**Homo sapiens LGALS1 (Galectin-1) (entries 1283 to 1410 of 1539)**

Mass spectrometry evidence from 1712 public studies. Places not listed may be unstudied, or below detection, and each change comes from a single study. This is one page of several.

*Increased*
* human iPSC-derived cardiomyocytes | day 60 vs day 5 of maturation, wild type | 4.2× (n=3)
* human iPSC-derived cardiomyocytes | day 60 vs day 5 of maturation, cTnC D65A mutant | 27× (n=3)
* human iPSC-derived endothelial cells vs human induced pluripotent stem cells | iPSC-derived endothelial cells (day 21) vs undifferentiated iPSCs | 230× (n=3)
* human induced pluripotent stem cells differentiated into keratinocytes in culture | passage 0 vs day 17 of differentiation | 5× (n=5)
* human NGN3-inducible iPSC-derived neurons (NGN3m line) differentiated in culture | day 3 vs day 0 of doxycycline-induced NGN3 differentiation | 5.2× (n=3)
* human NGN3-inducible iPSC-derived neurons (NGN3m line) differentiated in culture | day 5 vs day 0 of doxycycline-induced NGN3 differentiation | 5.5× (n=3)
* human Ff-I01 iPSCs differentiated into hepatocyte-like cells in 2D culture | day 4 of differentiation vs day 0 iPSCs | 8.7× (n=2)
* human Ff-I01 iPSCs differentiated into hepatocyte-like cells in 2D culture | day 7 of differentiation vs day 0 iPSCs | 3.7× (n=3)
* human Ff-I01 iPSCs differentiated into hepatocyte-like cells in 2D culture | day 9 of differentiation vs day 0 iPSCs | 2.6× (n=3)
* human Jurkat T cells | activation for 18 h vs unstimulated | 3.9× (n=3)
* human K029A melanoma cells | pitavastatin (24 h) vs DMSO, in BRAF-inhibitor resistant cells | 1.3× (n=3)
* human K562 cells with SNORD127 gene inactivated | PMA vs untreated, in SNORD127-inactivated cells | 2× (n=3)
* human K562 cells with SNORD98 gene inactivated | PMA vs untreated, in SNORD98-inactivated cells | 2.2× (n=4)
* human K562 cells with SNORD91A gene inactivated | PMA vs untreated, in SNORD91A-inactivated cells | 2.2× (n=4)
* kidney organoids differentiated from human induced pluripotent stem cells | day 34 vs day 22 of differentiation | 7.4× (n=3)
* RIPA-soluble protein fraction of human liver tissue | severe alcohol-related hepatitis vs healthy liver | 2.3× (n=11)
* RIPA-insoluble protein fraction of human liver tissue | severe alcohol-related hepatitis vs healthy liver | 1.7× (n=11)
* membrane proteins from human lung adenocarcinoma cell lines | CL1-5 cell line vs CL1-0 cell line | 3× (n=3)
* laser-microdissected cells from FFPE lymph node tissue of a patient with composite lymphoma | classical Hodgkin lymphoma cells vs germinal centre B cells | 3.4× (n=4, technical repeats)
* laser-microdissected cells from FFPE lymph node tissue of a patient with composite lymphoma | classical Hodgkin lymphoma cells vs small lymphocytic lymphoma cells | 2.9× (n=4, technical repeats)
* human MCF10A cells | TGF-β1 (10 days) vs untreated | 2.1× (n=2)
* human MCF-7 breast cancer cells | FGF2 (24 h) vs control | 1.5× (n=3)
* human MDA-MB-231 breast cancer cells | palbociclib (7 days) vs DMSO, in serum-containing medium | 1.7× (n=2)
* human MDA-MB-231 breast cancer cells | palbociclib (7 days) vs DMSO, serum-free medium for the last 24 h | 1.6× (n=3)
* serum-free culture medium of human MDA-MB-231 breast cancer cells | palbociclib (7 days) vs DMSO | 2.2× (n=3)
* human MDA-MB-231 triple-negative breast cancer cells | radioresistant vs parental (radiosensitive) | 1.9× (n=3)
* human MO3.13 oligodendroglial cell line | PMA (96 h) vs untreated | 1.6× (n=3)
* human MO3.13 oligodendroglial cell line | PMA vs untreated | 1.7× (n=3)
* human MOLM-13 acute myeloid leukemia cells | 0.5 µM azacytidine vs untreated | 1.6× (n=4)
* primary human myotubes differentiated in culture from skeletal muscle myoblasts in serum-free medium | IGF1 supplementation vs none, day 5 of differentiation | 1.8× (n=4)
* human NB4 promyelocytic leukemia cells differentiated with ATRA for 7 days | SKAP2 knockout vs wild type | 1.5× (n=3)
* hSYN1::dTomato-positive cells FACS-sorted from telencephalic organoids grown from human H9 dual reporter stem cells | day 120 vs day 40 in hSYN1::dTomato+ neurons | 3.4× (n=3)
* cytosol of neutrophils from human blood | neutrophils from G-CSF-treated donors vs healthy donors | 3.8× (n=3)
* human OCI-Ly7 diffuse large B cell lymphoma cells | EZH2 inhibitor vs DMSO | 1.8× (n=4)
* formalin-fixed paraffin-embedded pancreas tissue from people | pancreatic ductal adenocarcinoma vs normal | 4.9× (n=9)
* pancreatic cells differentiated in vitro from human embryonic stem cell line HUES8 | day 59 duct-like organoids vs day 13 pancreatic progenitors | 2.1× (n=3)
* conditioned medium of human pancreatic stellate cells | crenolanib vs PDGFB | 1.6× (n=3)
* human PC3 prostate cancer cells vs human RWPE-1 benign prostate epithelial cells | PC3 prostate cancer cells vs benign RWPE-1 cells, both in MEM | 5.8× (n=3)
* human RD embryonal rhabdomyosarcoma cells | STAU1 knockdown vs control | 2.3× (n=3)
* human SEM B-cell acute lymphoblastic leukemia cells carrying an auxin-inducible degron on CTCF | CTCF degradation by IAA (48 h) vs untreated | 1.6× (n=3)
* in vitro differentiated human SGBS adipocytes | 10 µM TBBPS vs DMSO (8 days) | 1.9× (n=4)
* human SH-SY5Y neuroblastoma cells | retinoic acid (7 days) vs vehicle | 2.9× (n=3)
* human SH-SY5Y neuroblastoma cells | FT671 vs DMSO, undifferentiated | 3.2× (n=3)
* human SH-SY5Y neuroblastoma cells | retinoic acid in 10% FBS for 6 days vs undifferentiated | 2.1× (n=3)
* human SH-SY5Y neuroblastoma cells | retinoic acid then retinoic acid plus TPA in 10% FBS for 6 days vs undifferentiated | 4× (n=3)
* human SH-SY5Y neuroblastoma cells | retinoic acid in 3% FBS for 6 days vs undifferentiated | 1.6× (n=3)
* human SH-SY5Y neuroblastoma cells | retinoic acid then retinoic acid plus TPA in 3% FBS for 6 days vs undifferentiated | 2.6× (n=3)
* normal skin tissue adjacent to keloid scars from patients | keloid scar vs adjacent normal skin | 3.4× (n=6)
* sputum of adults and adolescents | primary ciliary dyskinesia vs cystic fibrosis before therapy | 1.7× (n=29)
* human SW1222 colorectal cancer cells | hypoxia vs normoxia, both at pH 7.4 | 2.5× (n=3)
* human SW1222 colorectal cancer cells | hypoxia vs normoxia, both at pH 6.4 | 2.6× (n=3)
* human SW620 colorectal adenocarcinoma cells vs human SW480 colorectal adenocarcinoma cells | SW620 vs SW480 cells | 1.7× (n=3)
* laser-microdissected grey matter of temporal cortex from human post-mortem brain | semantic dementia vs non-demented controls | 1.8× (n=22)
* post-mortem middle temporal lobe grey matter from human donors | early-onset Alzheimer's disease vs age-matched cognitively unimpaired younger controls | 1.8× (n=11)
* formalin-fixed paraffin-embedded testis biopsies from men with azoospermia | Sertoli cell only syndrome vs obstructive azoospermia with normal spermatogenesis | 1.9× (n=9)
* human U1 promonocytic cells latently infected with HIV-1 | prostratin vs untreated | 1.4× (n=3)
* extracellular vesicles from human U266 multiple myeloma cells vs extracellular vesicles from human MM.1s multiple myeloma cells | U266 EVs vs MM.1s EVs | 2.4× (n=3)
* chromatin fraction of human U2OS cells | H2O2 (60 min) vs untreated | 1.7× (n=4)
* urine of adult people | CKD stage 5 vs CKD stage 1 | 8.3× (n=9)
* visceral abdominal adipose tissue of adults | severe obesity vs non-obese controls | 1.6× (n=16)
* laser-microdissected formalin-fixed post-mortem human brain tissue | MS chronic inactive lesion vs control white matter | 1.9× (n=3)
* human WI-38 fibroblast cells | aging vs control | 1.6×

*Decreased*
* human 22Rv1 prostate cancer cells | long-term zinc treatment vs untreated | 2.8× (n=3)
* human A1847 ovarian cancer cells | dBET6-resistant vs parental | 1.6× (n=4)
* human A1847 ovarian cancer cells | thalidomide-degrader-resistant vs parental | 1.9× (n=4)
* human A549 lung carcinoma cells (lysate) | actinomycin D + nutlin-3a vs untreated | 1.8× (n=3)
* adrenal gland tissue from children | adrenocortical tumour vs normal adrenal tissue | 1.9× (n=32)
* primary human brain astrocytes cultured from healthy cortical tissue | HIV-1 and SARS-CoV-2 co-infection vs mock | 1.3× (n=3)
* primary B cells isolated from human peripheral blood and cultured | EBV infection (2 days) vs uninfected | 1.7× (n=3)
* primary B cells isolated from human peripheral blood and cultured | EBV infection (4 days) vs uninfected | 1.9× (n=3)
* surgically resected breast tissue from patients with triple-negative breast cancer | triple-negative breast tumor vs matched adjacent non-tumor tissue | 1.6× (n=9)
* human carotid artery tissue | complicated lesion vs atheromatous plaque | 2.8× (n=5)
* brain microvessels isolated from post-mortem human cortex | development group (neonates and infants) vs children and adults | 1.6× (n=10)
* primary chronic lymphocytic leukemia B cells from peripheral blood of patients, cultured ex vivo | 96 h after BCR stimulation vs before stimulation | 2.2× (n=6)
* human colorectal cancer patient-derived organoid cells | IKKα knockout vs wild type | 1.7× (n=3)
* conditioned basal media from primary human coronary artery smooth muscle cells | wild-type anastellin (30 µM, 24 h) vs untreated | 2.9× (n=3)
* human neural stem cells differentiated in culture for 14 days vs human neural stem cells in culture | 14 days of differentiation (PBS) vs undifferentiated | 1.8× (n=3)
* human neocortex-derived neuroepithelial stem cell cultures | 30 days of differentiation vs undifferentiated stem cells | 4.6× (n=3)
* human neocortex-derived neuroepithelial stem cell cultures | 60 days of differentiation vs undifferentiated stem cells | 3.8× (n=3)
* human neocortex-derived neuroepithelial stem cell cultures | 90 days of differentiation vs undifferentiated stem cells | 2.7× (n=3)
* human neocortex-derived neuroepithelial stem cell cultures | 120 days of differentiation vs undifferentiated stem cells | 3.7× (n=2)
* adipocytes differentiated in culture from stromal vascular fraction cells of human subcutaneous adipose tissue | rosiglitazone vs solvent control | 2.5× (n=7)
* normal human epidermal keratinocytes cultured from neonatal foreskin | Q-VD-OPh vs DMSO vehicle | 2.7× (n=3)
* human HaCaT keratinocyte cells transduced with lentiviral shRNA | filaggrin shRNA knockdown vs scrambled shRNA control | 1.5× (n=4)
* human HCT116 colorectal cancer cells | BRG1 knockout after 8 months vs early time point | 1.3× (n=2)
* human Flp-In T-REx HEK293 cells inducibly expressing V5-FLAG-tagged GCase or empty vector | E326K GCase overexpression vs empty vector | 1.5× (n=2)
* human HEK293T cells | MG132 vs DMSO in complete medium | 1.6× (n=4)
* human HEK293T cells | MG132 vs DMSO in cysteine-free medium | 2× (n=4)
* hepatic progenitor cells (day 9 of differentiation) derived from human embryonic stem cells | HNF4A SUMO consensus motif mutant (K365R, D367A) vs wild type, at day 9 | quantified only in Day 9 WT (n=4)
* human HepG2 cells | JMJD5 (KDM8) knockout vs wild type | 1.6× (n=3)
* human HT-1080 fibrosarcoma cells | RSL3 vs vehicle (DMSO) | 1.7× (n=3)
* induced hepatocytes differentiated from human iPSCs in culture vs human induced pluripotent stem cells | induced hepatocytes vs iPSCs, both control | 2.1× (n=5)
* human iPSC-derived cells carrying doxycycline-inducible NGN2, cultured feeder-free | day 14 of neuronal induction vs undifferentiated iPSCs | 3.2× (n=3)
* human induced pluripotent stem cells 201B7 vs human dermal fibroblasts HDF1388 in culture | iPSC 201B7 vs parental dermal fibroblasts | 13× (n=3)
* infrarenal abdominal aorta tissue from human adults | aneurysm tissue without thrombus vs control aorta | 2.4× (n=5)
* human KOLF2.1J iPSCs differentiated into neurons in culture | day 10 of neuronal differentiation vs undifferentiated iPSCs | 2.1× (n=5)
* human KOLF2.1J iPSCs differentiated into neurons in culture | day 14 of neuronal differentiation vs undifferentiated iPSCs | 2.9× (n=5)
* human KOLF2.1J iPSCs differentiated into neurons in culture | day 21 of neuronal differentiation vs undifferentiated iPSCs | quantified only in day 0 (n=5)
* human Ff-I01 iPSCs differentiated into hepatocyte-like cells in 2D culture | day 17 of differentiation vs day 0 iPSCs | 2.7× (n=2)
* human Ff-I01 iPSCs differentiated into hepatocyte-like cells in 2D culture | day 21 of differentiation vs day 0 iPSCs | 5.4× (n=3)
* human jejunal enteroids derived from adult stem cells | basal-out suspension culture vs Matrigel culture, both in differentiation medium for 6 days | 2.6× (n=4)
* human K029A melanoma cells | chronic BRAF-inhibitor resistant vs parental, both DMSO-treated | 1.3× (n=3)
* human imatinib-resistant ImR K562 cells transduced with shRNA | LIN28A shRNA knockdown vs scrambled shRNA | 1.4× (n=3)
* culture medium of human kidney PDGFRβ+ mesenchymal cells | TGF-β1 (48 h) vs untreated | 1.4× (n=3)
* culture medium of human kidney PDGFRβ+ mesenchymal cells | TGF-β1 (72 h) vs untreated | 1.5× (n=3)
* left ventricular myocardium of human hearts | HFrEF without right ventricular dysfunction vs non-failing donor hearts | 1.8× (n=10)
* left ventricular myocardium of human hearts | HFrEF with right ventricular dysfunction vs non-failing donor hearts | 1.6× (n=10)
* liver tissue from patients with hepatocellular carcinoma | hepatocellular carcinoma tumor vs adjacent non-tumor tissue | 1.8× (n=124)
* fresh-frozen tumour tissue from patients with liver or bile duct cancers | hepatocellular carcinoma vs intrahepatic cholangiocarcinoma on normal liver | 4.8× (n=6)
* human LNCaP prostate cancer cells vs human RWPE-1 benign prostate epithelial cells | LNCaP prostate cancer cells vs benign RWPE-1 cells, both in MEM | 15× (n=3)
* airway cells laser-microdissected from human lung tissue sections | fibrotic uninvolved airways vs non-fibrotic control airways | 2.5× (n=6)
* airway cells laser-microdissected from human lung tissue sections | fibrotic honeycomb airways vs non-fibrotic control airways | 3.3× (n=6)
* human MCF7 breast cancer cells | co-culture with MDA-MB-231 cells (24 h, Transwell) vs culture alone | 1.3× (n=3)
* human MCF7 breast cancer cells | long-term estrogen-deprived (LTED) vs parental, both serum-starved and unstimulated | 1.9× (n=3)
* human MCF7 breast cancer cells | tamoxifen-resistant (TAMR) vs parental, both serum-starved and unstimulated | 7.7× (n=3)
* human MCF7 breast cancer cells | tamoxifen-resistant (TAMR) cells with 4-hydroxytamoxifen vs parental cells in normal medium | 6.4× (n=3)
* human MDA-MB-468 breast cancer cells | CD44 siRNA knockdown vs control | 1.5× (n=3)
* monocyte-derived myeloid cells from healthy human blood donors | CAF-induced MDSC vs immature dendritic cells | 1.6× (n=3)
* human OCI-Ly8 diffuse large B cell lymphoma cells | EZH2 inhibitor vs DMSO | 1.6× (n=4)
* human PaTu-8902 pancreatic cancer cells | 5 uM brequinar (7 days) vs DMSO | 1.8× (n=3)
* single human PC3 prostate cancer cells | cisplatin-induced drug-resistant cells vs parental | 2.1× (n=72)
* prostate tissue from men after radical prostatectomy | prostate cancer (all five grades pooled) vs benign prostatic hyperplasia | 2.1× (n=5)
* human ReNcell neural stem cells differentiated into neurons | day 18 vs day 0 of neuronal induction, 3D culture | 1.4× (n=2)
* right ventricular myocardium of human hearts | HFrEF without right ventricular dysfunction vs non-failing donor hearts | 1.5× (n=10)
* right ventricular myocardium of human hearts | HFrEF with right ventricular dysfunction vs non-failing donor hearts | 1.9× (n=10)
* human RKO colon carcinoma cells | vemurafenib-resistant vs vemurafenib-sensitive parental cells | 1.6× (n=7)
* human SH-SY5Y neuroblastoma cells | differentiation for 10 days vs undifferentiated, wild type | 4.5× (n=3)
* sonicate fluid from arthroplasty components removed at revision surgery from people | periprosthetic joint infection vs non-infectious arthroplasty failure | 1.5× (n=24)